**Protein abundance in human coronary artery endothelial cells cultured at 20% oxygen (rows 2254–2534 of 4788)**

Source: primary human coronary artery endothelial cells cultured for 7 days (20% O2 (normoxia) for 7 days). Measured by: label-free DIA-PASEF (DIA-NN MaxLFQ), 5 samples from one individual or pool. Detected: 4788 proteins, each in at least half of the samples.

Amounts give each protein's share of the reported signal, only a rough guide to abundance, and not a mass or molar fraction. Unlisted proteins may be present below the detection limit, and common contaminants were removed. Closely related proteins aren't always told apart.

| gene | protein id | name | share (ppm) |
| --- | --- | --- | --- |
| RUFY1 | Q96T51 | RUN and FYVE domain-containing protein 1 | 51 |
| ARHGAP29 | Q52LW3 | Rho GTPase-activating protein 29 | 51 |
| SHANK3 | Q9BYB0 | SH3 and multiple ankyrin repeat domains protein 3 | 51 |
| TTYH3 | Q9C0H2 | Protein tweety homolog 3 | 51 |
| ITPR3 | Q14573 | Inositol 1,4,5-trisphosphate-gated calcium channel ITPR3 | 51 |
| RABL6 | Q3YEC7 | Rab-like protein 6 | 51 |
| PMVK | Q15126 | Phosphomevalonate kinase | 51 |
| AGPAT5 | Q9NUQ2 | 1-acyl-sn-glycerol-3-phosphate acyltransferase epsilon | 51 |
| SLC25A20 | O43772 | Mitochondrial carnitine/acylcarnitine carrier protein | 51 |
| EML4 | Q9HC35 | Echinoderm microtubule-associated protein-like 4 | 51 |
| TRIP12 | Q14669 | E3 ubiquitin-protein ligase TRIP12 | 51 |
| CDC42EP1 | Q00587 | Cdc42 effector protein 1 | 51 |
| WASHC4 | Q2M389 | WASH complex subunit 4 | 51 |
| PGM1 | P36871 | Phosphoglucomutase-1 | 51 |
| AHCYL1 | O43865 | S-adenosylhomocysteine hydrolase-like protein 1 | 51 |
| NDUFA11 | Q86Y39 | NADH dehydrogenase [ubiquinone] 1 alpha subcomplex subunit 11 | 51 |
| CISD2 | Q8N5K1 | CDGSH iron-sulfur domain-containing protein 2 | 51 |
| PREB | Q9HCU5 | Guanine nucleotide-exchange factor SEC12 | 51 |
| HACD3 | Q9P035 | Very-long-chain (3R)-3-hydroxyacyl-CoA dehydratase 3 | 51 |
| ATP6V1D | Q9Y5K8 | V-type proton ATPase subunit D | 51 |
| CRELD2 | Q6UXH1 | Protein disulfide isomerase CRELD2 | 51 |
| AFDN | P55196 | Afadin | 51 |
| EPHA2 | P29317 | Ephrin type-A receptor 2 | 51 |
| CTSL | P07711 | Procathepsin L | 51 |
| LIMS3/LIMS4 | P0CW19 | LIM and senescent cell antigen-like-containing domain protein 3 | 51 |
| RRM1 | P23921 | Ribonucleoside-diphosphate reductase large subunit | 50 |
| GOLGA3 | Q08378 | Golgin subfamily A member 3 | 50 |
| SEPTIN10 | Q9P0V9 | Septin-10 | 50 |
| GALE | Q14376 | UDP-glucose 4-epimerase | 50 |
| LIMS2 | Q7Z4I7 | LIM and senescent cell antigen-like-containing domain protein 2 | 50 |
| IMP4 | Q96G21 | U3 small nucleolar ribonucleoprotein protein IMP4 | 50 |
| SART3 | Q15020 | Spliceosome associated factor 3, U4/U6 recycling protein | 50 |
| THEM6 | Q8WUY1 | Protein THEM6 | 50 |
| CNOT1 | A5YKK6 | CCR4-NOT transcription complex subunit 1 | 50 |
| MICAL1 | Q8TDZ2 | [F-actin]-monooxygenase MICAL1 | 50 |
| MSRB3 | Q8IXL7 | Methionine-R-sulfoxide reductase B3 | 50 |
| UBE2H | P62256 | Ubiquitin-conjugating enzyme E2 H | 50 |
| PPIL1 | Q9Y3C6 | Peptidyl-prolyl cis-trans isomerase-like 1 | 50 |
| TRIP6 | Q15654 | Thyroid receptor-interacting protein 6 | 50 |
| RMDN1 | Q96DB5 | Regulator of microtubule dynamics protein 1 | 50 |
| GUK1 | Q16774 | Guanylate kinase | 50 |
| DPY19L1 | Q2PZI1 | Protein C-mannosyl-transferase DPY19L1 | 50 |
| ROCK2 | O75116 | Rho-associated protein kinase 2 | 50 |
| CHD4 | Q14839 | Chromodomain-helicase-DNA-binding protein 4 | 50 |
| SMAD3 | P84022 | Mothers against decapentaplegic homolog 3 | 50 |
| ISOC1 | Q96CN7 | Isochorismatase domain-containing protein 1 | 50 |
| PPP2R5C/PPP2R5D | Q13362 | Serine/threonine-protein phosphatase 2A 56 kDa regulatory subunit gamma isoform | 50 |
| UBE2G1 | P62253 | Ubiquitin-conjugating enzyme E2 G1 | 50 |
| WASHC5 | Q12768 | WASH complex subunit 5 | 50 |
| ADA | P00813 | Adenosine deaminase | 49 |
| RRAGC | Q9HB90 | Ras-related GTP-binding protein C | 49 |
| WASHC3 | Q9Y3C0 | WASH complex subunit 3 | 49 |
| PITHD1 | Q9GZP4 | PITH domain-containing protein 1 | 49 |
| GAMT | Q14353 | Guanidinoacetate N-methyltransferase | 49 |
| LIN7C | Q9NUP9 | Protein lin-7 homolog C | 49 |
| DCTN5 | Q9BTE1 | Dynactin subunit 5 | 49 |
| SH3GLB2 | Q9NR46 | Endophilin-B2 | 49 |
| PRP4K | Q13523 | Serine/threonine-protein kinase PRP4 homolog | 49 |
| NDUFA12 | Q9UI09 | NADH dehydrogenase [ubiquinone] 1 alpha subcomplex subunit 12 | 49 |
| SMAP1 | Q8IYB5 | Stromal membrane-associated protein 1 | 49 |
| SYNJ2 | O15056 | Synaptojanin-2 | 49 |
| POLR2L | P62875 | DNA-directed RNA polymerases I, II, and III subunit RPABC5 | 49 |
| IDH3G | P51553 | Isocitrate dehydrogenase [NAD] subunit gamma, mitochondrial | 49 |
| ATXN2 | Q99700 | Ataxin-2 | 49 |
| DDX27 | Q96GQ7 | Probable ATP-dependent RNA helicase DDX27 | 49 |
| EI24 | O14681 | Etoposide-induced protein 2.4 homolog | 49 |
| MRPL58 | Q14197 | Large ribosomal subunit protein mL62 | 49 |
| EXOC8 | Q8IYI6 | Exocyst complex component 8 | 49 |
| UBA5 | Q9GZZ9 | Ubiquitin-like modifier-activating enzyme 5 | 49 |
| SLTM | Q9NWH9 | SAFB-like transcription modulator | 49 |
| MRPL10 | Q7Z7H8 | Large ribosomal subunit protein uL10m | 49 |
| RFT1 | Q96AA3 | Man(5)GlcNAc(2)-PP-dolichol translocation protein RFT1 | 49 |
| ENOPH1 | Q9UHY7 | Enolase-phosphatase E1 | 49 |
| EFL1 | Q7Z2Z2 | Elongation factor-like GTPase 1 | 49 |
| LTBP2 | Q14767 | Latent-transforming growth factor beta-binding protein 2 | 49 |
| TMEM70 | Q9BUB7 | Transmembrane protein 70, mitochondrial | 49 |
| DNAJA3 | Q96EY1 | DnaJ homolog subfamily A member 3, mitochondrial | 49 |
| PPP2R5E | Q16537 | Serine/threonine-protein phosphatase 2A 56 kDa regulatory subunit epsilon isoform | 49 |
| PCCB | P05166 | Propionyl-CoA carboxylase beta chain, mitochondrial | 49 |
| XPO5 | Q9HAV4 | Exportin-5 | 48 |
| MEMO1 | Q9Y316 | Protein MEMO1 | 48 |
| TOR1A | O14656 | Torsin-1A | 48 |
| TMEM263 | Q8WUH6 | Transmembrane protein 263 | 48 |
| MRPL44 | Q9H9J2 | Large ribosomal subunit protein mL44 | 48 |
| GNB4 | Q9HAV0 | Guanine nucleotide-binding protein subunit beta-4 | 48 |
| MCFD2 | Q8NI22 | Multiple coagulation factor deficiency protein 2 | 48 |
| FGF2 | P09038 | Fibroblast growth factor 2 | 48 |
| WBP11 | Q9Y2W2 | WW domain-binding protein 11 | 48 |
| HCCS | P53701 | Holocytochrome c-type synthase | 48 |
| METTL26 | Q96S19 | Methyltransferase-like 26 | 48 |
| ANGPT2 | O15123 | Angiopoietin-2 | 48 |
| COMMD9 | Q9P000 | COMM domain-containing protein 9 | 48 |
| PQBP1 | O60828 | Polyglutamine-binding protein 1 | 48 |
| ASAP2 | O43150 | Arf-GAP with SH3 domain, ANK repeat and PH domain-containing protein 2 | 48 |
| ARFGAP3 | Q9NP61 | ADP-ribosylation factor GTPase-activating protein 3 | 48 |
| NOC2L | Q9Y3T9 | Nucleolar complex protein 2 homolog | 48 |
| VPS13C | Q709C8 | Intermembrane lipid transfer protein VPS13C | 48 |
| ZC3HAV1L | Q96H79 | Zinc finger CCCH-type antiviral protein 1-like | 48 |
| MCRIP1 | C9JLW8 | Mapk-regulated corepressor-interacting protein 1 | 48 |
| NQO2 | P16083 | Ribosyldihydronicotinamide dehydrogenase [quinone] | 48 |
| UBAC2 | Q8NBM4 | Ubiquitin-associated domain-containing protein 2 | 48 |
| DERL1 | Q9BUN8 | Derlin-1 | 48 |
| RBM10 | P98175 | RNA-binding protein 10 | 48 |
| DNAJC7 | Q99615 | DnaJ homolog subfamily C member 7 | 48 |
| YARS2 | Q9Y2Z4 | Tyrosine--tRNA ligase, mitochondrial | 48 |
| PXDN | Q92626 | Peroxidasin homolog | 48 |
| MRPS16 | Q9Y3D3 | Small ribosomal subunit protein bS16m | 48 |
| SEC63 | Q9UGP8 | Translocation protein SEC63 homolog | 48 |
| UBQLN4 | Q9NRR5 | Ubiquilin-4 | 48 |
| PEX14 | O75381 | Peroxisomal membrane protein PEX14 | 48 |
| SLC7A11 | Q9UPY5 | Cystine/glutamate transporter | 47 |
| MRPL49 | Q13405 | Large ribosomal subunit protein mL49 | 47 |
| PLXNA2 | O75051 | Plexin-A2 | 47 |
| SLC27A3 | Q5K4L6 | Long-chain fatty acid transport protein 3 | 47 |
| CUL5 | Q93034 | Cullin-5 | 47 |
| ALDH4A1 | P30038 | Delta-1-pyrroline-5-carboxylate dehydrogenase, mitochondrial | 47 |
| GOLIM4 | O00461 | Golgi integral membrane protein 4 | 47 |
| GIPC1 | O14908 | PDZ domain-containing protein GIPC1 | 47 |
| UQCRQ | O14949 | Cytochrome b-c1 complex subunit 8 | 47 |
| CPSF1 | Q10570 | Cleavage and polyadenylation specificity factor subunit 1 | 47 |
| TIMM10 | P62072 | Mitochondrial import inner membrane translocase subunit Tim10 | 47 |
| COLEC12 | Q5KU26 | Collectin-12 | 47 |
| TMTC3 | Q6ZXV5 | Protein O-mannosyl-transferase TMTC3 | 47 |
| CPSF7 | Q8N684 | Cleavage and polyadenylation specificity factor subunit 7 | 47 |
| NEK9 | Q8TD19 | Serine/threonine-protein kinase Nek9 | 47 |
| TMEM126A | Q9H061 | Transmembrane protein 126A | 47 |
| UBE2R2 | Q712K3 | Ubiquitin-conjugating enzyme E2 R2 | 47 |
| CNPY3 | Q9BT09 | Protein canopy homolog 3 | 47 |
| POLR2E | P19388 | DNA-directed RNA polymerases I, II, and III subunit RPABC1 | 47 |
| RPL22L1 | Q6P5R6 | Ribosomal protein eL22-like | 47 |
| EFNB1 | P98172 | Ephrin-B1 | 47 |
| HECTD3 | Q5T447 | E3 ubiquitin-protein ligase HECTD3 | 46 |
| PRPF4 | O43172 | U4/U6 small nuclear ribonucleoprotein Prp4 | 46 |
| TOMM34 | Q15785 | Mitochondrial import receptor subunit TOM34 | 46 |
| GLCE | O94923 | D-glucuronyl C5-epimerase | 46 |
| MVD | P53602 | Diphosphomevalonate decarboxylase | 46 |
| TNPO3 | Q9Y5L0 | Transportin-3 | 46 |
| RPA3 | P35244 | Replication protein A 14 kDa subunit | 46 |
| GMPR2 | Q9P2T1 | GMP reductase 2 | 46 |
| M6PR | P20645 | Cation-dependent mannose-6-phosphate receptor | 46 |
| TRAPPC6B | Q86SZ2 | Trafficking protein particle complex subunit 6B | 46 |
| TAPBP | O15533 | Tapasin | 46 |
| CTTNBP2NL | Q9P2B4 | CTTNBP2 N-terminal-like protein | 46 |
| ANTXR2 | P58335 | Anthrax toxin receptor 2 | 46 |
| MRPS5 | P82675 | Small ribosomal subunit protein uS5m | 46 |
| CCDC6 | Q16204 | Coiled-coil domain-containing protein 6 | 46 |
| NUP160 | Q12769 | Nuclear pore complex protein Nup160 | 46 |
| ESM1 | Q9NQ30 | Endothelial cell-specific molecule 1 | 46 |
| PSIP1 | O75475 | PC4 and SFRS1-interacting protein | 46 |
| PPM1A | P35813 | Protein phosphatase 1A | 46 |
| TBL2 | Q9Y4P3 | Transducin beta-like protein 2 | 46 |
| EIF2B4 | Q9UI10 | Translation initiation factor eIF2B subunit delta | 46 |
| ILKAP | Q9H0C8 | Integrin-linked kinase-associated serine/threonine phosphatase 2C | 46 |
| NHERF1 | O14745 | Na(+)/H(+) exchange regulatory cofactor NHE-RF1 | 46 |
| MAP4K4 | O95819 | Mitogen-activated protein kinase kinase kinase kinase 4 | 46 |
| PKN2 | Q16513 | Serine/threonine-protein kinase N2 | 46 |
| BICD2 | Q8TD16 | Protein bicaudal D homolog 2 | 46 |
| IL6ST | P40189 | Interleukin-6 receptor subunit beta | 45 |
| NTPCR | Q9BSD7 | Cancer-related nucleoside-triphosphatase | 45 |
| WDR37 | Q9Y2I8 | WD repeat-containing protein 37 | 45 |
| LPCAT1 | Q8NF37 | Lysophosphatidylcholine acyltransferase 1 | 45 |
| STXBP3 | O00186 | Syntaxin-binding protein 3 | 45 |
| ARHGEF10 | O15013 | Rho guanine nucleotide exchange factor 10 | 45 |
| RAB11FIP5 | Q9BXF6 | Rab11 family-interacting protein 5 | 45 |
| GLRX | P35754 | Glutaredoxin-1 | 45 |
| SMAP | O00193 | Small acidic protein | 45 |
| PRPS1 | P60891 | Ribose-phosphate pyrophosphokinase 1 | 45 |
| RAP2B | P61225 | Ras-related protein Rap-2b | 45 |
| IDI1 | Q13907 | Isopentenyl-diphosphate Delta-isomerase 1 | 45 |
| ADPRS | Q9NX46 | ADP-ribosylhydrolase ARH3 | 45 |
| CDC42BPA | Q5VT25 | Serine/threonine-protein kinase MRCK alpha | 45 |
| PIGU | Q9H490 | GPI-anchor transamidase component PIGU | 45 |
| TOM1L2 | Q6ZVM7 | TOM1-like protein 2 | 45 |
| NDUFAF2 | Q8N183 | NADH dehydrogenase [ubiquinone] 1 alpha subcomplex assembly factor 2 | 45 |
| POGLUT3 | Q7Z4H8 | Protein O-glucosyltransferase 3 | 45 |
| MRPS10 | P82664 | Small ribosomal subunit protein uS10m | 45 |
| FAM136A | Q96C01 | Protein FAM136A | 45 |
| TMED4 | Q7Z7H5 | Transmembrane emp24 domain-containing protein 4 | 45 |
| LSM12 | Q3MHD2 | Protein LSM12 | 45 |
| TRAPPC4 | Q9Y296 | Trafficking protein particle complex subunit 4 | 45 |
| BCL10 | O95999 | B-cell lymphoma/leukemia 10 | 45 |
| POLR2A | P24928 | DNA-directed RNA polymerase II subunit RPB1 | 45 |
| SORBS2 | O94875 | Sorbin and SH3 domain-containing protein 2 | 45 |
| TIMM23 | O14925 | Mitochondrial import inner membrane translocase subunit Tim23 | 44 |
| SLC29A1 | Q99808 | Equilibrative nucleoside transporter 1 | 44 |
| STRIP1 | Q5VSL9 | Striatin-interacting protein 1 | 44 |
| YIF1A | O95070 | Protein YIF1A | 44 |
| MACROD1 | Q9BQ69 | ADP-ribose glycohydrolase MACROD1 | 44 |
| LAMTOR2 | Q9Y2Q5 | Ragulator complex protein LAMTOR2 | 44 |
| POLDIP2 | Q9Y2S7 | Polymerase delta-interacting protein 2 | 44 |
| UBTF | P17480 | Nucleolar transcription factor 1 | 44 |
| FNBP1L | Q5T0N5 | Formin-binding protein 1-like | 44 |
| MAP2K3 | P46734 | Dual specificity mitogen-activated protein kinase kinase 3 | 44 |
| RBM42 | Q9BTD8 | RNA-binding protein 42 | 44 |
| MCM5 | P33992 | DNA replication licensing factor MCM5 | 44 |
| MRPL21 | Q7Z2W9 | Large ribosomal subunit protein bL21m | 44 |
| UTP3 | Q9NQZ2 | Something about silencing protein 10 | 44 |
| USP9Y/USP9X | O00507 | Ubiquitin carboxyl-terminal hydrolase 9Y | 44 |
| MPZL1 | O95297 | Myelin protein zero-like protein 1 | 44 |
| HYI | Q5T013 | Putative hydroxypyruvate isomerase | 44 |
| SACM1L | Q9NTJ5 | Phosphatidylinositol-3-phosphatase SAC1 | 44 |
| GSPT2 | Q8IYD1 | Eukaryotic peptide chain release factor GTP-binding subunit ERF3B | 44 |
| INPP1 | P49441 | Inositol polyphosphate 1-phosphatase | 44 |
| NAT14 | Q8WUY8 | Probable N-acetyltransferase 14 | 44 |
| EXOC2 | Q96KP1 | Exocyst complex component 2 | 44 |
| FNTA | P49354 | Protein farnesyltransferase/geranylgeranyltransferase type-1 subunit alpha | 44 |
| STAM2 | O75886 | Signal transducing adapter molecule 2 | 44 |
| SAMHD1 | Q9Y3Z3 | Deoxynucleoside triphosphate triphosphohydrolase SAMHD1 | 44 |
| EXOSC3 | Q9NQT5 | Exosome complex component RRP40 | 44 |
| SH3BP4 | Q9P0V3 | SH3 domain-binding protein 4 | 44 |
| DOCK4 | Q8N1I0 | Dedicator of cytokinesis protein 4 | 44 |
| HSDL2 | Q6YN16 | Hydroxysteroid dehydrogenase-like protein 2 | 44 |
| PURB | Q96QR8 | Transcriptional regulator protein Pur-beta | 44 |
| SMC4 | Q9NTJ3 | Structural maintenance of chromosomes protein 4 | 44 |
| TBCD | Q9BTW9 | Tubulin-specific chaperone D | 44 |
| ENDOD1 | O94919 | Endonuclease domain-containing 1 protein | 43 |
| ACBD3 | Q9H3P7 | Golgi resident protein GCP60 | 43 |
| RAB22A | Q9UL26 | Ras-related protein Rab-22A | 43 |
| MRPS21 | P82921 | Small ribosomal subunit protein bS21m | 43 |
| CISD1 | Q9NZ45 | CDGSH iron-sulfur domain-containing protein 1 | 43 |
| ACVRL1 | P37023 | Activin receptor type-1-like | 43 |
| DNAJC19 | Q96DA6 | Mitochondrial import inner membrane translocase subunit TIM14 | 43 |
| ARMT1 | Q9H993 | Damage-control phosphatase ARMT1 | 43 |
| OSBPL8 | Q9BZF1 | Oxysterol-binding protein-related protein 8 | 43 |
| ITPRID2 | P28290 | Protein ITPRID2 | 43 |
| COG3 | Q96JB2 | Conserved oligomeric Golgi complex subunit 3 | 43 |
| UBE2D1 | P51668 | Ubiquitin-conjugating enzyme E2 D1 | 43 |
| SUOX | P51687 | Sulfite oxidase, mitochondrial | 43 |
| ADAM10 | O14672 | Disintegrin and metalloproteinase domain-containing protein 10 | 43 |
| ZNRD2 | O60232 | Protein ZNRD2 | 43 |
| KRT19 | P08727 | Keratin, type I cytoskeletal 19 | 43 |
| ASNS | P08243 | Asparagine synthetase [glutamine-hydrolyzing] | 43 |
| RPRD1B | Q9NQG5 | Regulation of nuclear pre-mRNA domain-containing protein 1B | 43 |
| EMC2 | Q15006 | ER membrane protein complex subunit 2 | 43 |
| SPTLC2 | O15270 | Serine palmitoyltransferase 2 | 43 |
| ASCC3 | Q8N3C0 | Activating signal cointegrator 1 complex subunit 3 | 43 |
| GAK | O14976 | Cyclin-G-associated kinase | 43 |
| SLC44A2 | Q8IWA5 | Choline transporter-like protein 2 | 43 |
| STX5 | Q13190 | Syntaxin-5 | 43 |
| XXYLT1 | Q8NBI6 | Xyloside xylosyltransferase 1 | 43 |
| NMD3 | Q96D46 | 60S ribosomal export protein NMD3 | 43 |
| PDLIM2 | Q96JY6 | PDZ and LIM domain protein 2 | 43 |
| APOO | Q9BUR5 | MICOS complex subunit MIC26 | 43 |
| BID | P55957 | BH3-interacting domain death agonist | 43 |
| CHD1L | Q86WJ1 | Chromodomain-helicase-DNA-binding protein 1-like | 43 |
| VPS37B | Q9H9H4 | Vacuolar protein sorting-associated protein 37B | 43 |
| CLPB | Q9H078 | Mitochondrial disaggregase | 43 |
| TRADD | Q15628 | Tumor necrosis factor receptor type 1-associated DEATH domain protein | 43 |
| CREB1 | P16220 | Cyclic AMP-responsive element-binding protein 1 | 43 |
| CSTF3 | Q12996 | Cleavage stimulation factor subunit 3 | 43 |
| SLC25A4 | P12235 | ADP/ATP translocase 1 | 43 |
| CPSF4 | O95639 | Cleavage and polyadenylation specificity factor subunit 4 | 43 |
| SPAG9 | O60271 | C-Jun-amino-terminal kinase-interacting protein 4 | 43 |
| NDUFA8 | P51970 | NADH dehydrogenase [ubiquinone] 1 alpha subcomplex subunit 8 | 43 |
| SCRIB | Q14160 | Protein scribble homolog | 43 |
| TACO1 | Q9BSH4 | Translational activator of cytochrome c oxidase 1 | 43 |
| SLC30A1 | Q9Y6M5 | Proton-coupled zinc antiporter SLC30A1 | 43 |
| ELMO2 | Q96JJ3 | Engulfment and cell motility protein 2 | 43 |
| LRPAP1 | P30533 | Alpha-2-macroglobulin receptor-associated protein | 43 |
| PSMG2 | Q969U7 | Proteasome assembly chaperone 2 | 42 |
| B2M | P61769 | Beta-2-microglobulin | 42 |
| MIA3 | Q5JRA6 | Transport and Golgi organization protein 1 homolog | 42 |
| KDSR | Q06136 | 3-ketodihydrosphingosine reductase | 42 |
| ZW10 | O43264 | Centromere/kinetochore protein zw10 homolog | 42 |
| PACS1 | Q6VY07 | Phosphofurin acidic cluster sorting protein 1 | 42 |
| ALDH1A3 | P47895 | Retinaldehyde dehydrogenase 3 | 42 |
| BDH2 | Q9BUT1 | Dehydrogenase/reductase SDR family member 6 | 42 |
| JTB | O76095 | Protein JTB | 42 |
| SLC16A3 | O15427 | Monocarboxylate transporter 4 | 42 |
| IMP3 | Q9NV31 | U3 small nucleolar ribonucleoprotein protein IMP3 | 42 |
| SMARCA5 | O60264 | SWI/SNF-related matrix-associated actin-dependent regulator of chromatin subfamily A member 5 | 42 |
| PTCD3 | Q96EY7 | Small ribosomal subunit protein mS39 | 42 |
| ATP6AP1 | Q15904 | V-type proton ATPase subunit S1 | 42 |
| CNTNAP3 | Q9BZ76 | Contactin-associated protein-like 3 | 42 |
| CCDC22 | O60826 | Coiled-coil domain-containing protein 22 | 42 |
| CUTC | Q9NTM9 | Copper homeostasis protein cutC homolog | 42 |
| NEDD4 | P46934 | E3 ubiquitin-protein ligase NEDD4 | 42 |
| ALAD | P13716 | Delta-aminolevulinic acid dehydratase | 42 |
| PELP1 | Q8IZL8 | Proline-, glutamic acid- and leucine-rich protein 1 | 42 |
| TEK | Q02763 | Angiopoietin-1 receptor | 42 |
| FKBP15 | Q5T1M5 | FK506-binding protein 15 | 42 |